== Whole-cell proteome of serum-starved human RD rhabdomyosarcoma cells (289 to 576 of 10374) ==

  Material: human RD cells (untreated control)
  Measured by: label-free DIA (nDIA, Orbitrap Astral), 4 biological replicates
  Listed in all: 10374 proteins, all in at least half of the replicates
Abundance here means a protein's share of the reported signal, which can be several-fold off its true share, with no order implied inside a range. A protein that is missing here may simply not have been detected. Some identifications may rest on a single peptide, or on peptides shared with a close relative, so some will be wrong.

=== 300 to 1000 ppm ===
  ACAT2 (Acetyl-CoA acetyltransferase, cytosolic)
  ACLY (ATP-citrate synthase)
  ACTBL2 (Beta-actin-like protein 2)
  ACTR2 (Actin-related protein 2)
  ACTR3 (Actin-related protein 3)
  ADH5 (Alcohol dehydrogenase class-3)
  AHSA1 (Activator of 90 kDa heat shock protein ATPase homolog 1)
  AK1 (Adenylate kinase isoenzyme 1)
  AKR1B1 (Aldo-keto reductase family 1 member B1)
  ALYREF (THO complex subunit 4)
  APRT (Adenine phosphoribosyltransferase)
  ARF3 (ADP-ribosylation factor 3)
  ARPC1B (Actin-related protein 2/3 complex subunit 1B)
  ARPC5 (Actin-related protein 2/3 complex subunit 5)
  ARPC5L (Actin-related protein 2/3 complex subunit 5-like protein)
  ASS1 (Argininosuccinate synthase)
  ATP1A1 (Sodium/potassium-transporting ATPase subunit alpha-1)
  ATP5F1C (ATP synthase F(1) complex subunit gamma, mitochondrial)
  ATP5MG (ATP synthase F(0) complex subunit g, mitochondrial)
  ATP5PB (ATP synthase peripheral stalk subunit b, mitochondrial)
  ATP5PD (ATP synthase peripheral stalk subunit d, mitochondrial)
  ATP5PO (ATP synthase peripheral stalk subunit OSCP, mitochondrial)
  BANF1 (Barrier-to-autointegration factor)
  BSG (Basigin)
  BZW2 (eIF5-mimic protein 1)
  C1QBP (Complement component 1 Q subcomponent-binding protein, mitochondrial)
  CACYBP (Calcyclin-binding protein)
  CAD (Multifunctional protein CAD)
  CAPG (Macrophage-capping protein)
  CAPN1 (Calpain-1 catalytic subunit)
  CAPNS2 (Calpain small subunit 2)
  CAPRIN1 (Caprin-1)
  CAPZB (F-actin-capping protein subunit beta)
  CARHSP1 (Calcium-regulated heat-stable protein 1)
  CBX3 (Chromobox protein homolog 3)
  CCT5 (T-complex protein 1 subunit epsilon)
  CCT6B (T-complex protein 1 subunit zeta-2)
  CCT7 (T-complex protein 1 subunit eta)
  CD44 (CD44 antigen)
  CFL2 (Cofilin-2)
  CKAP4 (Cytoskeleton-associated protein 4)
  CKB (Creatine kinase B-type)
  CLIC4 (Chloride intracellular channel protein 4)
  CLTA (Clathrin light chain A)
  CLTCL1 (Clathrin heavy chain 2)
  CNDP2 (Cytosolic non-specific dipeptidase)
  CNN2 (Calponin-2)
  COPA (Coatomer subunit alpha)
  COPB2 (Coatomer subunit beta')
  COPE (Coatomer subunit epsilon)
  CORO1B (Coronin-1B)
  CORO1C (Coronin-1C)
  COX4I1 (Cytochrome c oxidase subunit 4 isoform 1, mitochondrial)
  COX5B (Cytochrome c oxidase subunit 5B, mitochondrial)
  COX6C (Cytochrome c oxidase subunit 6C)
  CPSF6 (Cleavage and polyadenylation specificity factor subunit 6)
  CRABP2 (Cellular retinoic acid-binding protein 2)
  CYB5R3 (NADH-cytochrome b5 reductase 3)
  CYCS (Cytochrome c)
  DAD1 (Dolichyl-diphosphooligosaccharide--protein glycosyltransferase subunit DAD1)
  DARS1 (Aspartate--tRNA ligase, cytoplasmic)
  DBI (Acyl-CoA-binding protein)
  DBN1 (Drebrin)
  DDX17 (Probable ATP-dependent RNA helicase DDX17)
  DDX21 (Nucleolar RNA helicase 2)
  DDX39B (Spliceosome RNA helicase DDX39B)
  DDX50 (ATP-dependent RNA helicase DDX50)
  DHX15 (ATP-dependent RNA helicase DHX15)
  DPYSL2 (Dihydropyrimidinase-related protein 2)
  DSTN (Destrin)
  DYNC1H1 (Cytoplasmic dynein 1 heavy chain 1)
  EIF3A (Eukaryotic translation initiation factor 3 subunit A)
  EIF3B (Eukaryotic translation initiation factor 3 subunit B)
  EIF3C (Eukaryotic translation initiation factor 3 subunit C)
  EIF3I (Eukaryotic translation initiation factor 3 subunit I)
  EIF3J (Eukaryotic translation initiation factor 3 subunit J)
  EIF4A3 (Eukaryotic initiation factor 4A-III)
  EIF4G1 (Eukaryotic translation initiation factor 4 gamma 1)
  EIF4H (Eukaryotic translation initiation factor 4H)
  EIF5 (Eukaryotic translation initiation factor 5)
  EIF5B (Eukaryotic translation initiation factor 5B)
  ELAVL1 (ELAV-like protein 1)
  ERH (Enhancer of rudimentary homolog)
  ERP44 (Endoplasmic reticulum resident protein 44)
  ESD (S-formylglutathione hydrolase)
  ETF1 (Eukaryotic peptide chain release factor subunit 1)
  EWSR1 (RNA-binding protein EWS)
  FARSA (Phenylalanine--tRNA ligase alpha subunit)
  FBL (rRNA 2'-O-methyltransferase fibrillarin)
  FBLL1 (RNA 2'-O-methyltransferase FBLL1)
  FEN1 (Flap endonuclease 1)
  FKBP1A (Peptidyl-prolyl cis-trans isomerase FKBP1A)
  FKBP4 (Peptidyl-prolyl cis-trans isomerase FKBP4)
  FUS (RNA-binding protein FUS)
  G3BP1 (Ras GTPase-activating protein-binding protein 1)
  G3BP2 (Ras GTPase-activating protein-binding protein 2)
  GARS1 (Glycine--tRNA ligase)
  GART (Trifunctional purine biosynthetic protein adenosine-3)
  GET3 (ATPase GET3)
  GLUD1 (Glutamate dehydrogenase 1, mitochondrial)
  GMPS (GMP synthase [glutamine-hydrolyzing])
  GNB2 (Guanine nucleotide-binding protein G(I)/G(S)/G(T) subunit beta-2)
  GOT2 (Aspartate aminotransferase, mitochondrial)
  GSN (Gelsolin)
  GSTO1 (Glutathione S-transferase omega-1)
  H1-0 (Histone H1.0)
  HADHA (Trifunctional enzyme subunit alpha, mitochondrial)
  HADHB (Trifunctional enzyme subunit beta, mitochondrial)
  HDAC1 (Histone deacetylase 1)
  HDGF (Hepatoma-derived growth factor)
  HDLBP (Vigilin)
  HMGA1 (High mobility group protein HMG-I/HMG-Y)
  HMGB2 (High mobility group protein B2)
  HNRNPA0 (Heterogeneous nuclear ribonucleoprotein A0)
  HNRNPL (Heterogeneous nuclear ribonucleoprotein L)
  HSPA4 (Heat shock 70 kDa protein 4)
  HSPH1 (Heat shock protein 105 kDa)
  HYOU1 (Hypoxia up-regulated protein 1)
  IARS1 (Isoleucine--tRNA ligase, cytoplasmic)
  IGF2BP1 (Insulin-like growth factor 2 mRNA-binding protein 1)
  ILF3 (Interleukin enhancer-binding factor 3)
  IMPDH2 (Inosine-5'-monophosphate dehydrogenase 2)
  IPO5 (Importin-5)
  IPO7 (Importin-7)
  IQGAP1 (Ras GTPase-activating-like protein IQGAP1)
  ISG15 (Ubiquitin-like protein ISG15)
  KHDRBS1 (KH domain-containing, RNA-binding, signal transduction-associated protein 1)
  KPNA2 (Importin subunit alpha-1)
  KPNB1 (Importin subunit beta-1)
  KRT71 (Keratin, type II cytoskeletal 71)
  LAMP2 (Lysosome-associated membrane glycoprotein 2)
  LAP3 (Cytosol aminopeptidase)
  LASP1 (LIM and SH3 domain protein 1)
  LMAN1 (Protein ERGIC-53)
  LMNB1 (Lamin-B1)
  LMNB2 (Lamin-B2)
  LRPPRC (Leucine-rich PPR motif-containing protein, mitochondrial)
  LTA4H (Leukotriene A-4 hydrolase)
  MAGOHB (Protein mago nashi homolog 2)
  MAP4 (Microtubule-associated protein 4)
  MGST1 (Microsomal glutathione S-transferase 1)
  MRPL12 (Large ribosomal subunit protein bL12m)
  MSN (Moesin)
  MTHFD1 (C-1-tetrahydrofolate synthase, cytoplasmic)
  MYL12B/MYL12A (Myosin regulatory light chain 12B)
  NAMPT (Nicotinamide phosphoribosyltransferase)
  NAP1L4 (Nucleosome assembly protein 1-like 4)
  NASP (Nuclear autoantigenic sperm protein)
  NEDD8 (Ubiquitin-like protein NEDD8)
  NES (Nestin)
  NONO (Non-POU domain-containing octamer-binding protein)
  NPEPPS (Puromycin-sensitive aminopeptidase)
  NQO1 (NAD(P)H dehydrogenase [quinone] 1)
  NUTF2 (Nuclear transport factor 2)
  OR1M1 (Olfactory receptor 1M1)
  PABPC4 (Polyadenylate-binding protein 4)
  PABPN1 (Polyadenylate-binding protein 2)
  PAFAH1B2 (Platelet-activating factor acetylhydrolase IB subunit alpha2)
  PAFAH1B3 (Platelet-activating factor acetylhydrolase IB subunit alpha1)
  PARP1 (Poly [ADP-ribose] polymerase 1)
  PCNA (Proliferating cell nuclear antigen)
  PDAP1 (28 kDa heat- and acid-stable phosphoprotein)
  PEPD (Xaa-Pro dipeptidase)
  PFDN2 (Prefoldin subunit 2)
  PLIN3 (Perilipin-3)
  PPP1CA (Serine/threonine-protein phosphatase PP1-alpha catalytic subunit)
  PPP2CA (Serine/threonine-protein phosphatase 2A catalytic subunit alpha isoform)
  PPP2R1A (Serine/threonine-protein phosphatase 2A 65 kDa regulatory subunit A alpha isoform)
  PRDX4 (Peroxiredoxin-4)
  PRKDC (DNA-dependent protein kinase catalytic subunit)
  PRMT1 (Protein arginine N-methyltransferase 1)
  PRMT5 (Protein arginine N-methyltransferase 5)
  PSMA1 (Proteasome subunit alpha type-1)
  PSMA3 (Proteasome subunit alpha type-3)
  PSMA5 (Proteasome subunit alpha type-5)
  PSMA6 (Proteasome subunit alpha type-6)
  PSMA7 (Proteasome subunit alpha type-7)
  PSMB1 (Proteasome subunit beta type-1)
  PSMB2 (Proteasome subunit beta type-2)
  PSMB3 (Proteasome subunit beta type-3)
  PSMC1 (26S proteasome regulatory subunit 4)
  PSMC3 (26S proteasome regulatory subunit 6A)
  PSMC5 (26S proteasome regulatory subunit 8)
  PSMD11 (26S proteasome non-ATPase regulatory subunit 11)
  PSMD14 (26S proteasome non-ATPase regulatory subunit 14)
  PSMD2 (26S proteasome non-ATPase regulatory subunit 2)
  PSME1 (Proteasome activator complex subunit 1)
  PTGES3 (Prostaglandin E synthase 3)
  RAB11B (Ras-related protein Rab-11B)
  RAB2A (Ras-related protein Rab-2A)
  RAD23A (UV excision repair protein RAD23 homolog A)
  RAD23B (UV excision repair protein RAD23 homolog B)
  RANBP1 (Ran-specific GTPase-activating protein)
  RAP1B (Ras-related protein Rap-1b)
  RBBP4 (Histone-binding protein RBBP4)
  RBBP7 (Histone-binding protein RBBP7)
  RBMX (RNA-binding motif protein, X chromosome)
  RGS14 (Regulator of G-protein signaling 14)
  RHOA (Transforming protein RhoA)
  RNH1 (Ribonuclease inhibitor)
  RPL23 (Large ribosomal subunit protein uL14)
  RPL28 (Large ribosomal subunit protein eL28)
  RPL3 (Large ribosomal subunit protein uL3)
  RPL32 (Large ribosomal subunit protein eL32)
  RPL34 (Large ribosomal subunit protein eL34)
  RPL36 (Large ribosomal subunit protein eL36)
  RPL39/RPL39P5 (Large ribosomal subunit protein eL39)
  RPN2 (Dolichyl-diphosphooligosaccharide--protein glycosyltransferase subunit 2)
  RPS10 (Small ribosomal subunit protein eS10)
  RPS10P5 (Putative ribosomal protein eS10-like)
  RPS17 (Small ribosomal subunit protein eS17)
  RPS21 (Small ribosomal subunit protein eS21)
  RPS23 (Small ribosomal subunit protein uS12)
  RPS24 (Small ribosomal subunit protein eS24)
  RPS26 (Small ribosomal subunit protein eS26)
  RPS3A (Small ribosomal subunit protein eS1)
  RSL1D1 (Ribosomal L1 domain-containing protein 1)
  RTCB (RNA-splicing ligase RtcB homolog)
  RTN4 (Reticulon-4)
  RUVBL1 (RuvB-like 1)
  RUVBL2 (RuvB-like 2)
  S100A2 (Protein S100-A2)
  SAR1A (Small COPII coat GTPase SAR1A)
  SAR1B (Small COPII coat GTPase SAR1B)
  SARS1 (Serine--tRNA ligase, cytoplasmic)
  SCRN1 (Secernin-1)
  SEC22B (Vesicle-trafficking protein SEC22b)
  SEC61A1 (Protein transport protein Sec61 subunit alpha isoform 1)
  SEC61B (Protein transport protein Sec61 subunit beta)
  SEPTIN11 (Septin-11)
  SEPTIN2 (Septin-2)
  SEPTIN7 (Septin-7)
  SERBP1 (SERPINE1 mRNA-binding protein 1)
  SF3B1 (Splicing factor 3B subunit 1)
  SF3B3 (Splicing factor 3B subunit 3)
  SHMT2 (Serine hydroxymethyltransferase, mitochondrial)
  SLC2A1 (Solute carrier family 2, facilitated glucose transporter member 1)
  SLIRP (SRA stem-loop-interacting RNA-binding protein, mitochondrial)
  SND1 (Staphylococcal nuclease domain-containing protein 1)
  SNRPA (U1 small nuclear ribonucleoprotein A)
  SNRPA1 (U2 small nuclear ribonucleoprotein A')
  SNRPD1 (Small nuclear ribonucleoprotein Sm D1)
  SNRPD3 (Small nuclear ribonucleoprotein Sm D3)
  SNRPN (Small nuclear ribonucleoprotein-associated protein N)
  SOD2 (Superoxide dismutase [Mn], mitochondrial)
  SPTAN1 (Spectrin alpha chain, non-erythrocytic 1)
  SRI (Sorcin)
  SRM (Spermidine synthase)
  SRSF2 (Serine/arginine-rich splicing factor 2)
  SRSF3 (Serine/arginine-rich splicing factor 3)
  SRSF4 (Serine/arginine-rich splicing factor 4)
  SSBP1 (Single-stranded DNA-binding protein, mitochondrial)
  SSRP1 (FACT complex subunit SSRP1)
  STRAP (Serine-threonine kinase receptor-associated protein)
  SUB1 (Activated RNA polymerase II transcriptional coactivator p15)
  SUPT16H (FACT complex subunit SPT16)
  SYNCRIP (Heterogeneous nuclear ribonucleoprotein Q)
  TBCA (Tubulin-specific chaperone A)
  TKT (Transketolase)
  TMED9 (Transmembrane emp24 domain-containing protein 9)
  TMEM167A (Protein kish-A)
  TMSB4X (Thymosin beta-4)
  TNPO1 (Transportin-1)
  TOMM40 (Mitochondrial import receptor subunit TOM40 homolog)
  TOP1 (DNA topoisomerase 1)
  TPD52L2 (Tumor protein D54)
  TRIM28 (Transcription intermediary factor 1-beta)
  TSN (Translin)
  TUBA1C (Tubulin alpha-1C chain)
  TUBA4A (Tubulin alpha-4A chain)
  TUBB3 (Tubulin beta-3 chain)
  TXNDC17 (Thioredoxin domain-containing protein 17)
  U2AF1 (Splicing factor U2AF 35 kDa subunit)
  U2AF2 (Splicing factor U2AF 65 kDa subunit)
  UBE2I (SUMO-conjugating enzyme UBC9)
  UBE2K (Ubiquitin-conjugating enzyme E2 K)
  UBE2N (Ubiquitin-conjugating enzyme E2 N)
  UBE2NL (Putative ubiquitin-conjugating enzyme E2 N-like)
  UBE2V1 (Ubiquitin-conjugating enzyme E2 variant 1)
  UGDH (UDP-glucose 6-dehydrogenase)
  UGP2 (UTP--glucose-1-phosphate uridylyltransferase)
  USP14 (Ubiquitin carboxyl-terminal hydrolase 14)
  USP5 (Ubiquitin carboxyl-terminal hydrolase 5)
  VAT1 (Synaptic vesicle membrane protein VAT-1 homolog)
  WARS1 (Tryptophan--tRNA ligase, cytoplasmic)
  YARS1 (Tyrosine--tRNA ligase, cytoplasmic)
  YWHAH (14-3-3 protein eta)
  ZYX (Zyxin)